== rpl-24 – Large ribosomal subunit protein eL24, Neurospora crassa ==

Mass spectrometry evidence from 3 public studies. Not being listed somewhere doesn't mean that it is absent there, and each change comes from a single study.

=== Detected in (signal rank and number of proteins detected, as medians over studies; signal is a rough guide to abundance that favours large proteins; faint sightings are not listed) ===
  cultured cells [#370 of 3200 (2 studies, 100 to 640)]
  mycelium [#870 of 3600 (1 study)]
  conidia [#1100 of 3600 (1 study)]